## Monoacylglycerols and N-acylethanolamines in adipose tissue of vehicle-treated male C57BL/6 mice

Male C57BL/6 mice were given vehicle by oral gavage for five days, serving as controls in a study of HQL-79, an oral inhibitor of hematopoietic prostaglandin D synthase (H-PGDS), the enzyme that makes prostaglandin D2. Adipose tissue was collected from fed mice in the late morning and snap frozen. The lipids were measured with a targeted LC-MS/MS panel covering endocannabinoids and related lipids: monoacylglycerols, N-acylethanolamines and N-acylglycines.

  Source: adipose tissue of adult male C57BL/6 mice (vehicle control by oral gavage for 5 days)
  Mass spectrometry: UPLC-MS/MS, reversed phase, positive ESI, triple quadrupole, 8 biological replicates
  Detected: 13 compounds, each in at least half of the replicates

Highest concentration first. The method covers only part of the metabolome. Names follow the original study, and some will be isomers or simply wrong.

  MG 18:1
  MG 18:2
  MG 20:4
  NAE 18:0
  NAE 18:1
  NAE 18:2
  NAE 20:4
  NAE 22:6
  NAE 22:4
  NAE 20:3
  NAE 18:3
  NAGly 18:1
  PGF2a-EA

Monoacylglycerols carrying oleic and linoleic acid far exceed MG 20:4, the species that includes the endocannabinoid 2-arachidonoylglycerol. Among the N-acylethanolamines, the stearoyl form is highest, followed by the oleoyl and linoleoyl forms, while anandamide (NAE 20:4) is present at much lower levels. This is a small targeted panel, so the ranking covers only the lipids it was designed to measure.